## TRMT10A (tRNA methyltransferase 10 homolog A) in Homo sapiens

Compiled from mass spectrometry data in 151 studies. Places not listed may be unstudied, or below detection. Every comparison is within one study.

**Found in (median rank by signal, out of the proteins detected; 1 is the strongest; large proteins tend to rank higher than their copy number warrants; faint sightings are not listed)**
- urothelial cells (Homo sapiens with BK polyomavirus) — no. 2100 of 7500 (1 study)
- urothelial cells — no. 2200 of 7500 (1 study)
- KM12 cells — no. 1900 of 5500 (2 studies, 1400 to 2400)
- blastocyst — no. 2300 of 5800 (1 study)
- colon cancer cells — no. 2500 of 6100 (1 study)
- renal proximal tubular epithelial cells (Homo sapiens with BK polyomavirus) — no. 2800 of 7500 (1 study)
- germinal vesicle oocytes — no. 2700 of 6000 (1 study)
- 2-cell embryo — no. 2700 of 6100 (1 study)
- renal proximal tubular epithelial cells — no. 3100 of 7500 (1 study)
- MEL202 R625G-DEG cells — no. 3200 of 7900 (1 study)
- VCaP cells — no. 3100 of 7100 (1 study)
- HLE-B3 cells — no. 2500 of 4600 (1 study)
- LS180 cells — no. 4000 of 11000 (1 study)
- prostate tumor orthograft (Homo sapiens with Mus musculus) — no. 2100 of 3100 (1 study)
- GSC456 glioblastoma stem cells — no. 3200 of 7000 (1 study)
- Ishikawa cells — no. 3300 of 6800 (1 study)
- HEK293T cells (Homo sapiens with Severe acute respiratory syndrome coronavirus 2) — no. 2900 of 5200 (1 study)
- OCI-Ly1 cells — no. 3800 of 7900 (1 study)
- RC-K8 cells — no. 3800 of 7800 (1 study)
- HCT116 cells — no. 3600 of 7100 (6 studies, 2800 to 5200)
- LPS141 cells — no. 3900 of 8200 (1 study)
- 293T cells (Homo sapiens with Severe acute respiratory syndrome coronavirus 2) — no. 3800 of 7600 (1 study)
- mammary epithelial and breast cancer cell lines — no. 2900 of 4300 (1 study)
- ovarian clear cell carcinoma cells — no. 3400 of 6100 (1 study)
- cancer cell lines — no. 3800 of 7300 (1 study)
- AML cells — no. 3600 of 6600 (1 study)
- HT-1080 cells — no. 4200 of 8900 (1 study)
- HEK293T cells — no. 3800 of 7200 (18 studies, middle half 3400 to 4800)
- OCI-AML2 cells — no. 3000 of 4400 (1 study)
- 293T cells — no. 3900 of 7600 (1 study)
- OECM-1 cells — no. 3700 of 6700 (1 study)
- OV81.2 cells — no. 3900 of 7200 (1 study)
- A549-ACE2 cells (Homo sapiens with Severe acute respiratory syndrome coronavirus 2) — no. 3300 of 5200 (1 study)
- embryoid bodies — no. 4000 of 7200 (1 study)
- NCI-H929 cells — no. 4300 of 8500 (1 study)
- DLD-1 cells — no. 4600 of 9300 (2 studies, 3300 to 5900)
- HaCaT cells (Homo sapiens with Human alphaherpesvirus 1) — no. 3900 of 6600 (1 study)
- HEK293 cells — no. 4100 of 7400 (12 studies, middle half 3600 to 4800)
- MCF-7 cells — no. 4300 of 7700 (6 studies, 3500 to 5100)
- K562 cells — no. 4100 of 7100 (7 studies, 3400 to 4700)
- Huh7 cells (Homo sapiens with Severe acute respiratory syndrome coronavirus 2) — no. 4300 of 7600 (1 study)
- Ramos cells — no. 4100 of 6800 (1 study)
- A549-ACE2 cells — no. 3500 of 5100 (1 study)
- THP-1 cells — no. 3900 of 6300 (2 studies)
- TEX cells — no. 4100 of 6800 (1 study)
- LS174T cells — no. 3900 of 6000 (1 study)
- MM.1S cells — no. 4400 of 7600 (2 studies, 3900 to 4900)
- KBM-7 cells — no. 4400 of 7500 (1 study)
- HepG2 cells — no. 4500 of 7800 (4 studies, 3500 to 5100)
- OCI-AML3 cells — no. 4000 of 6000 (1 study)
- NALM-6 cells — no. 4600 of 8100 (1 study)
- SUM159PT cells — no. 4400 of 7200 (1 study)
- SK-MEL-28 cells — no. 5400 of 11000 (1 study)
- MV4-11 cells — no. 4400 of 7400 (1 study)
- cultured breast cell line — no. 4300 of 6900 (1 study)
- umbilical vein endothelial cells — no. 4200 of 6500 (1 study)
- lymphoma cell lines — no. 5000 of 9100 (1 study)
- GP2d cells — no. 4300 of 6700 (1 study)
- 22Rv1 cells — no. 4100 of 6000 (3 studies, 3600 to 4600)
- HAP1 cells — no. 4700 of 7900 (2 studies, 4100 to 5300)
- MCF7 and T47D cells — no. 4600 of 7400 (1 study)
- PLB-985 cells — no. 4100 of 5900 (1 study)
- 1321N1 cells — no. 5500 of 11000 (1 study)
- Jurkat cells — no. 4600 of 7500 (5 studies, 3900 to 5800)
- Huh7 cells — no. 4900 of 8200 (5 studies, 4200 to 6000)
- Huh7 cells (Homo sapiens with MERS coronavirus) — no. 4500 of 6900 (1 study)
- Huh7 cells (Homo sapiens with SARS coronavirus) — no. 4400 of 6500 (1 study)
- LNCaP cells — no. 4500 of 6700 (3 studies, 3300 to 5100)
- induced pluripotent stem cells — no. 4900 of 7900 (3 studies, 4500 to 5400)
- H441 cells — no. 4800 of 7700 (2 studies, 4200 to 5500)
- LNCaP AI cells — no. 4600 of 6700 (1 study)
- BLM cells — no. 5000 of 7700 (1 study)
- T-ALL cells — no. 5000 of 7500 (1 study)
- A375 cells — no. 5300 of 8500 (2 studies, 5100 to 5400)
- HaCaT cells — no. 5000 of 7500 (2 studies, 4100 to 5800)
- LS1034 cells — no. 5100 of 7900 (1 study)
- U2OS cells — no. 5200 of 8100 (4 studies, 4600 to 6900)
- EBC-1 cells — no. 4800 of 7100 (1 study)
- JJN-3 cells — no. 5300 of 8400 (1 study)
- A549 cells — no. 5200 of 8200 (4 studies, 4600 to 6300)
- HEK293 Flp-In cells — no. 5300 of 8400 (1 study)
- THP-1 macrophages — no. 4900 of 7100 (1 study)
- SW480 cells — no. 5300 of 8200 (2 studies, 5200 to 5400)
- foreskin fibroblasts — no. 5000 of 7200 (1 study)
- HT-29 cells — no. 5100 of 7500 (3 studies, 4200 to 5500)
- U-87 MG cells — no. 5000 of 7400 (1 study)
- embryonic stem cells — no. 5700 of 9300 (2 studies, 5400 to 5900)
- THP-1 macrophages (Homo sapiens with Vaccinia virus) — no. 5000 of 7200 (1 study)
- SK-MEL-147 cells — no. 5400 of 8000 (1 study)
- colorectal tumor — no. 6000 of 10000 (1 study)
- NCI-H1975 cells — no. 5400 of 7900 (1 study)
- SW1463 cells — no. 5600 of 8600 (1 study)
- A431 cells — no. 5500 of 7900 (1 study)
- SK-MEL-2 cells — no. 5500 of 8000 (1 study)
- MCF10A cells — no. 5600 of 8400 (2 studies, 5000 to 6200)
- MDA-MB-231 cells — no. 6100 of 9500 (2 studies, 5400 to 6700)
- aortic endothelial cells — no. 5800 of 8600 (1 study)
- SH-SY5Y cells — no. 6100 of 9400 (3 studies, 6000 to 6200)
- trophectoderm-like cells — no. 5900 of 8600 (1 study)
- MDA-MB-468 cells — no. 6700 of 11000 (1 study)
- T-REx-293 cells — no. 6100 of 8900 (1 study)
- NCI-H660 cells — no. 6300 of 9500 (1 study)

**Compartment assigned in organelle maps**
- nucleus — NCI-H1568 cells, NCI-H1975 cells, NCI-H2009 cells
- nucleosol — HCC827 cells, MCF7 cells, NCI-H322 cells
- cytosol (UniProt gives nucleus and nucleolus) — HEK293 cells, A549 cells

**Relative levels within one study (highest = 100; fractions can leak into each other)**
- SK-BR-3 cells 100, HCC1954 cells 64, LCC2 cells 59, MCF7 cells 56, down to HCC1937 cells 36
- embryoid bodies 100, embryonic stem cells 63, foreskin fibroblasts 39
- HPB-ALL cells 100, NALM-16 cells 75, MOLT-4 cells 68, KARPAS-45 cells 68, down to COG-LL-402h cells 34
- LPS141 cells 100, MCF7 cells 67, K562 cells 58, Jurkat cells 55, down to NCI-H2030 cells 32
- fractions of HEK293T cells: REEP5-positive ER membrane vesicles 100, microsomes 27, whole 18

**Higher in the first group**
- 22Rv1 prostate cancer cells vs benign RWPE-1 cells, both in MEM — human 22Rv1 prostate cancer cells vs human RWPE-1 benign prostate epithelial cells — 2.2x (n=3)
- EBV infection (2 days) vs uninfected — primary B cells isolated from human peripheral blood and cultured — 1.8x (n=3)
- EBV infection (4 days) vs uninfected — primary B cells isolated from human peripheral blood and cultured — 2.4x (n=3)
- EBV infection (7 days) vs uninfected — primary B cells isolated from human peripheral blood and cultured — 2.2x (n=3)
- EBV infection (14 days) vs uninfected — primary B cells isolated from human peripheral blood and cultured — 2x (n=3)
- EBV infection (28 days) vs uninfected — primary B cells isolated from human peripheral blood and cultured — 1.8x (n=3)
- SARS-CoV-2 infection (24 h) vs mock — human Calu-3 cells — 1.4x (n=3)
- embryoid body differentiation vs undifferentiated stem cells — embryoid bodies differentiated from human H9 embryonic stem cells vs human H9 embryonic stem cells — 1.6x (n=3)
- BRG1 knockout after 8 months vs early time point — human HCT116 colorectal cancer cells — 1.4x (n=2)
- chronic heat stress 39 °C for 4 days vs 37 °C, Hsp90α knockout — human HEK293T cells — 1.8x (n=3)
- chronic heat stress 39 °C for 4 days vs 37 °C, Hsp90β knockout — human HEK293T cells — 1.6x (n=3)
- DMAG-17 (3 days) vs untreated — proliferative early-passage human IMR90 lung fibroblasts — 1.5x (n=3)
- Ngn2-induced neurons (18 days) vs hiPSCs — human hiPSC-derived Ngn2-induced neurons vs human hiPSCs — 18x (n=2)
- day 2 vs day 0 of neuronal differentiation — H9 human embryonic stem cells differentiating into induced neurons by NGN2 induction — 1.6x (n=2)
- day 4 vs day 0 of neuronal differentiation — H9 human embryonic stem cells differentiating into induced neurons by NGN2 induction — 2.2x (n=2)
- day 6 vs day 0 of neuronal differentiation — H9 human embryonic stem cells differentiating into induced neurons by NGN2 induction — 2.3x (n=2)
- day 8 vs day 0 of neuronal differentiation — H9 human embryonic stem cells differentiating into induced neurons by NGN2 induction — 2.4x (n=2); this study has 2 more such comparisons
- day 3 of neuronal differentiation vs undifferentiated iPSCs — human KOLF2.1J iPSCs differentiated into neurons in culture — 2.1x (n=5)
- day 4 of differentiation vs day 0 iPSCs — human Ff-I01 iPSCs differentiated into hepatocyte-like cells in 2D culture — 2.2x (n=2)
- differentiation day 2 (48 h) vs proliferating myoblasts (day -1) — immortalized human KM155C25 skeletal muscle satellite cells — 1.4x (n=3)
- differentiation day 3 (72 h) vs proliferating myoblasts (day -1) — immortalized human KM155C25 skeletal muscle satellite cells — 1.4x (n=3)
- LNCaP prostate cancer cells vs benign RWPE-1 cells, both in MEM — human LNCaP prostate cancer cells vs human RWPE-1 benign prostate epithelial cells — 2.3x (n=3)
- FGF2 (24 h) vs control — human MCF-7 breast cancer cells — 2.1x (n=3)
- FGF4 (24 h) vs control — human MCF-7 breast cancer cells — 2.1x (n=3)
- 12 h after enzymatic dissociation vs undissociated monolayer — human induced pluripotent stem cell-derived retinal pigment epithelium monolayers — 1.3x (n=3)
- 10 µM TBBPA vs DMSO (8 days) — in vitro differentiated human SGBS adipocytes — 1.8x (n=4)
- 10 µM TCBPA vs DMSO (8 days) — in vitro differentiated human SGBS adipocytes — 1.7x (n=4)
- CDS2 knockout vs control sgRNA — human SK-MEL-2 melanoma cells — 4x (n=4)
- MPP8 knockout vs non-targeting control — human SK-N-BE2 neuroblastoma cells expressing Cas9 — quantified only in MPP8 knockout (n=3)
- temozolomide for 6 days vs untreated — human U251 glioblastoma cells under continuous temozolomide treatment — 2.3x (n=5)

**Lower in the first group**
- osteogenic induction for 14 days vs growth medium (day 0), mock control cells — human ASC/TERT1 adipose-derived mesenchymal stem cells carrying an empty vector — 1.7x (n=3)
- gefitinib-resistant HCC827/GR vs parental HCC827 — human HCC827 lung adenocarcinoma cells — 1.7x (n=3)
- cPDS vs untreated — human HEK293T cells — 1.5x (n=5)
- ATG12 knockout vs wild type — day-12 induced neurons derived from human H9 embryonic stem cells — 1.5x (n=3)
- MALAT1 knockdown vs negative control — human LM3 hepatocellular carcinoma cells — quantified only in control (n=3)
- long-term estrogen-deprived (LTED) cells in their own estrogen-free medium vs parental cells in normal medium — human MCF7 breast cancer cells — 2.4x (n=3)
- tamoxifen-resistant (TAMR) cells with 4-hydroxytamoxifen vs parental cells in normal medium — human MCF7 breast cancer cells — 1.8x (n=3)
- long-term estrogen deprivation vs parental regular medium — human MCF7 breast cancer cells — 2x (n=3)
- cisplatin-resistant vs cisplatin-sensitive — human MDA-MB-231 triple-negative breast cancer cells — 1.5x (n=3)
- 100 nM crenolanib vs DMSO control — human MOLM-14 acute myeloid leukemia cells — 1.3x (n=3)
- crenolanib plus HPI-1 combination vs DMSO control — human MOLM-14 acute myeloid leukemia cells — 1.5x (n=3)
- doxycycline-induced CDS2 knockout vs DMSO vehicle — human OMM2.5 uveal melanoma cells expressing Cas9 with a doxycycline-inducible CDS2 sgRNA — 1.5x (n=3)
- PC3 prostate cancer cells vs benign RWPE-1 cells, both in MEM — human PC3 prostate cancer cells vs human RWPE-1 benign prostate epithelial cells — quantified only in RWPE-1 MEM (n=3)
- day 3 vs day 0 of neuronal induction, 2D culture — human ReNcell neural stem cells differentiated into neurons — 1.4x (n=2)
- day 8 vs day 0 of neuronal induction, 2D culture — human ReNcell neural stem cells differentiated into neurons — 2x (n=2)
- day 18 vs day 0 of neuronal induction, 2D culture — human ReNcell neural stem cells differentiated into neurons — 2.4x (n=2)
- day 3 vs day 0 of neuronal induction, 3D culture — human ReNcell neural stem cells differentiated into neurons — 1.6x (n=2); this study has 2 more such comparisons
- SW620 vs SW480 cells — human SW620 colorectal adenocarcinoma cells vs human SW480 colorectal adenocarcinoma cells — 1.5x (n=3)
- day 60 vs day 40 — intact dorsal forebrain-enriched telencephalic organoids grown from human H9 embryonic stem cells — 1.4x (n=3)

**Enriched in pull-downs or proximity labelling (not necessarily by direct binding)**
- AMP-Rlig1 pull-down vs bead control, unstressed cells — pull-downs with recombinant AMP-Rlig1 from lysates of human HEK293 Rlig1-knockout cells vs pull-downs with beads alone from lysates of human HEK293 Rlig1-knockout cells — quantified only in AMP-Rlig1 (n=3)

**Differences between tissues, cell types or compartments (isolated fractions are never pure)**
- HT-29 cells vs iPSCs — Homo sapiens — 1.4x lower (n=3)
- RKO cells vs iPSCs — Homo sapiens — 5.3x lower (n=3)

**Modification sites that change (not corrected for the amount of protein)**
- S318 phosphorylation (Q8TBZ6): additional 10% serum (10 min) vs untreated — human SU-DHL-4 cells — 3.1x higher (n=4)